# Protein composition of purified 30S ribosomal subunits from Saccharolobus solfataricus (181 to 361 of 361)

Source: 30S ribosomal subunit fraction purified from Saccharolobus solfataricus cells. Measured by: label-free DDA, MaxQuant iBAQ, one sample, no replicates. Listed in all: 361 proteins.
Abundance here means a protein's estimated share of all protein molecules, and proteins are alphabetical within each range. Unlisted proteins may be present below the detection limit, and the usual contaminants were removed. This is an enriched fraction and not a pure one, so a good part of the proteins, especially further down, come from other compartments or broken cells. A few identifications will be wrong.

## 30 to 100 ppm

| Gene name | Name |
| --- | --- |
| cmr6 | CRISPR system CMR subunit Cmr6 |
| SSO0440 | Phosphate transport regulator |
| SSO2110 | TPR_REGION domain-containing protein |
| SSO2174 | Amidohydrolase, putative |
| SSO2423 | PglZ domain-containing protein |

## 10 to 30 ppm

| Symbol | Description |
| --- | --- |
| acaB-10 | Acetyl-CoA c-acetyltransferase (Acetoacetyl-CoA thiolase) (AcaB-10) |
| accC | Biotin carboxylase a subunit of propionyl-CoA carboxylase (AccC) |
| alaS | Alanine--tRNA ligase |
| albA2 | DNA/RNA-binding protein Alba 2 |
| ape2 | Leucyl aminopeptidase |
| bps2 | BPS2 protein homolog (Bps2) |
| cas4 | CRISPR-associated exonuclease Cas4 |
| cas5b | CRISPR-associated protein Cas5 2 |
| cmr1 | CRISPR system CMR subunit Cmr1 |
| cutA-4 | Carbon monoxide dehydrogenase, large chain (CutA-4) |
| cutA-5 | Carbon monoxide dehydrogenase, large chain (CutA-5) |
| eif5a | Translation initiation factor 5A |
| fumC | Fumarate hydratase class II |
| fusA | Elongation factor 2 |
| hit | HIT-like protein, hypothetical (Hit) |
| hpcE-2 | 2-hydroxyhepta-2,4-diene-1,7-dioate isomerase (HpcE-2) |
| ilvB-3 | 2-oxoacid oxidoreductase (ferredoxin) |
| ilvB-5 | 2-oxoacid oxidoreductase (ferredoxin) |
| nirJ-like | Heme biosynthesis related protein (NirJ-like) |
| nurA | DNA double-strand break repair nuclease NurA |
| pfdB | Prefoldin subunit beta |
| pyrC | Dihydroorotase |
| rpl18 | Large ribosomal subunit protein uL18 |
| rpl21e | Large ribosomal subunit protein eL21 |
| rpo5 | DNA-directed RNA polymerase subunit Rpo5 |
| soxB-like | Oxidoreductase, soxB-like, putative (SoxB-like) |
| SSO0010 | X-pro aminopeptidase |
| SSO0188 | RMMBL domain-containing protein |
| SSO0205 | DUF2153 domain-containing protein |
| SSO0214 | Acetate kinase |
| SSO0254 | Adenosyl-chloride synthase |
| SSO0255 | Nicotinamide-nucleotide adenylyltransferase |
| SSO0422 | CN hydrolase domain-containing protein |
| SSO0653 | Radical SAM core domain-containing protein |
| SSO0673 | Methyltransf_11 domain-containing protein |
| SSO0741 | Exosome protein |
| SSO0791 | Glycosyltransferase |
| SSO0814 | Methyltransf_21 domain-containing protein |
| SSO0872 | DNA repair protein |
| SSO0906 | Soluble hydrogenase, small subunit |
| SSO0952 | Metallophos domain-containing protein |
| SSO0988 | Alpha amylase |
| SSO0999 | ABC Transporter |
| SSO1424 | CRISPR type III A-associated protein Csm2 |
| SSO1531 | Alkyldihydroxyacetonephosphate synthase (Precursor) |
| SSO1586 | SCP2 domain-containing protein |
| SSO1774 | TIGR04255 family protein |
| SSO1901 | Methyltransf_21 domain-containing protein |
| SSO2162 | Dehydrogenase, putative |
| SSO2406 | Hydrolase |
| SSO2431 | Carbon monoxide dehydrogenase |
| SSO2459 | DUF763 domain-containing protein |
| SSO2514 | Enoyl-CoA hydratase |
| SSO2612 | HtrA like serine protease (Periplasmic) |
| SSO2743 | DNA repair protein |
| SSO2748 | DUF2294 family protein |
| SSO2749 | Rubrerythrin |
| SSO3055 | Maltose ABC transporter, ATP-binding protein |
| SSO3251 | UPF0282 protein SSO3251 |
| SSO5544 | Proteasome assembly chaperone family protein |
| SSO7239 | UPF0033 domain-containing protein |
| taw1 | S-adenosyl-L-methionine-dependent tRNA 4-demethylwyosine synthase |
| thi4 | Thiamine thiazole synthase |
| trpD | Anthranilate phosphoribosyltransferase |

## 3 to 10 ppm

| Gene | Protein name |
| --- | --- |
| abfD-1 | 4-hydroxybutyryl-CoA dehydratase (AbfD-1) |
| acaB-2 | Acetyl-CoA C-acetyltransferase (Acetoacetyl-CoA thiolase) (AcaB-2) |
| akH | Aspartokinase |
| apgM | 2,3-bisphosphoglycerate-independent phosphoglycerate mutase |
| argG | Argininosuccinate synthase |
| asd-1 | Aspartate-semialdehyde dehydrogenase (ASA dehydrogenase) (Asd-1) |
| aspS | Aspartate--tRNA(Asp/Asn) ligase |
| carA | Carbamoyl phosphate synthase small chain |
| cas5a | CRISPR system aCascade subunit Cas5 1 |
| csa5 | CRISPR type I-A cluster 1/Apern-associated protein Csa5-1 |
| cutA-7 | Carbon monoxide dehydrogenase, large chain (CutA-7) |
| cutC-1 | Carbon monoxide dehydrogenase, small chain (CutC-1) |
| cysH | Adenosine 5-phosphosulfate reductase |
| egsA | Glycerol-1-phosphate dehydrogenase [NAD(P)+] |
| eif2g | Translation initiation factor 2 subunit gamma |
| gad | D-gluconate/D-galactonate dehydratase |
| gapN-3 | NAD(P)-dependent glyceraldehyde-3-phosphate dehydrogenase |
| gcvPA | Probable glycine dehydrogenase (decarboxylating) subunit 1 |
| hdrB-2 | Heterodisulfide reductase, subunit B (HdrB-2) |
| ilvB-1 | 2-oxoacid oxidoreductase (ferredoxin) |
| ilvB-6 | 2-oxoacid oxidoreductase (ferredoxin) |
| lysY | [LysW]-L-2-aminoadipate/[LysW]-L-glutamate phosphate reductase |
| malA | Alpha-glucosidase |
| nadE | NH(3)-dependent NAD(+) synthetase |
| nirD | Siroheme decarboxylase |
| NuoD | NADH dehydrogenase subunit D (NuoD) |
| pdhD-2 | Dihydrolipoamide dehydrogenase (PdhD-2) |
| pdhD-4 | Dihydrolipoamide dehydrogenase (PdhD-4) |
| pepQ-like2 | Prolidase (Xaa-Pro dipeptidase) (PepQ-like2) |
| pgk | Phosphoglycerate kinase |
| porA-2 | 2-oxoacid oxidoreductase (ferredoxin) |
| ppcB | Propionyl-CoA carboxylase beta subunit (PpcB) |
| prpB | Methylisocitrate lyase |
| purL | Phosphoribosylformylglycinamidine synthase subunit PurL |
| pyrB | Aspartate carbamoyltransferase catalytic subunit |
| rad50 | DNA double-strand break repair Rad50 ATPase |
| rgy1 | Reverse gyrase 1 |
| rpl14 | Large ribosomal subunit protein uL14 |
| rpl14e | Large ribosomal subunit protein eL14 |
| rtcB | tRNA-splicing ligase RtcB |
| speB-1 | Agmatinase (Agmatine ureohydrolase) (SpeB-1) |
| SSO0084 | Radical SAM protein |
| SSO0123 | HEM4 domain-containing protein |
| SSO0147 | FAD-dependent oxidoreductase |
| SSO0185 | Nucleotide pyrophosphatase |
| SSO0194 | Mut7-C domain-containing protein |
| SSO0314 | Thioredoxin-like_fold domain-containing protein |
| SSO0317 | Sugar phosphate nucleotydyl transferase |
| SSO0359 | Peroxiredoxin |
| SSO0388 | LPS biosynthesis protein, putative |
| SSO0477 | Radical SAM core domain-containing protein |
| SSO0604 | Radical SAM core domain-containing protein |
| SSO0681 | Glycos_transf_1 domain-containing protein |
| SSO0928 | Fe-S cluster assembly protein SufD |
| SSO1095 | Aconitate hydratase |
| SSO1157 | Lactamase_B domain-containing protein |
| SSO1440 | ATP-dependent RNA helicase homolog |
| SSO1491 | Transmembrane protein |
| SSO1512 | Type III-B CRISPR module RAMP protein Cmr1 |
| SSO1537 | Lactamase_B domain-containing protein |
| SSO1653 | Helicase of the snf2/rad54 family (Amino end), hypothetical |
| SSO2159 | 2-haloalkanoic acid dehalogenase |
| SSO2179 | HEPN domain-containing protein |
| SSO2233 | DAO domain-containing protein |
| SSO2348 | Geranylgeranyl hydrogenase, putative |
| SSO2353 | Geranylgeranyl hydrogenase, putative |
| SSO2438 | Amidohydrolase |
| SSO2473 | Glucan 1,4 alpha glucosidase (Glucoamylase) |
| SSO2815 | 2-oxoacid oxidoreductase (ferredoxin) |
| SSO2816 | 2-oxoacid oxidoreductase (ferredoxin) |
| SSO3053 | Maltose ABC transporter, maltose binding protein |
| SSO3054 | Oxidoreductase |
| SSO3097 | HTH bat-type domain-containing protein |
| SSO3130 | Iron-sulfur protein, conserved putative |
| SSO3216 | Gamma-glutamyltranspeptidase, hypothetical |
| tmcA2 | tRNA(Met) cytidine acetyltransferase TmcA 2 |
| top6A | Type 2 DNA topoisomerase 6 subunit A |
| trpB1 | Tryptophan synthase beta chain 1 |
| tuf | Elongation factor 1-alpha |

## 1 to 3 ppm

| Gene | Description |
| --- | --- |
| acd-5 | Acyl-CoA dehydrogenase (Acd-5) |
| folE | GTP cyclohydrolase 1 |
| gdhA-1 | Glutamate dehydrogenase |
| hdrA | Heterodisulfide reductase, subunit A (HdrA) |
| hdrB-1 | Heterodisulfite reductase, subunit B (HdrB-1) |
| hdrC-1 | Heterodisulfide reductase, subunit C (HdrC-1) |
| huyA-1 | N-methylhydantoinase A (HuyA-1) |
| infB | Probable translation initiation factor IF-2 |
| mre11 | DNA double-strand break repair protein Mre11 |
| pyrG | CTP synthase |
| rfcL | Replication factor C large subunit |
| srp54 | Signal recognition particle 54 kDa protein |
| SSO0095 | HDc domain-containing protein |
| SSO0102 | Esterase, tropinesterase related protein |
| SSO0365 | MarR family transcriptional regulator |
| SSO0438 | GRF-type domain-containing protein |
| SSO0664 | Threonylcarbamoyl-AMP synthase |
| SSO0987 | Glycogen synthase |
| SSO0989 | Sugar phosphate nucleotydyl transferase |
| SSO1151 | Peptidase U62 modulator of DNA gyrase |
| SSO1500 | Uncharacterized protein |
| SSO2360 | VWFA domain-containing protein |
| SSO2457 | DHHA1 domain-containing protein |
| SSO2621 | Aminobenzoate oxygenase |
| SSO3105 | Metal-dependent carboxypeptidase |
| trpB2 | Tryptophan synthase beta chain 2 |

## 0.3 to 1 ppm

| Gene | Name |
| --- | --- |
| acsA-9 | Acetyl-CoA synthetase (Acetate-CoA ligase) (AcsA-9) |
| crtI | Phytoene dehydrogenase (Desaturase) (CrtI) |
| eno | Enolase |
| galS | Alpha-galactosidase |
| pqqE-5 | Coenzyme PQQ synthesis protein E (PqqE-5) |
| SSO1327 | DUF87 domain-containing protein |
| SSO1402 | ATP-dependent RNA helicase related protein |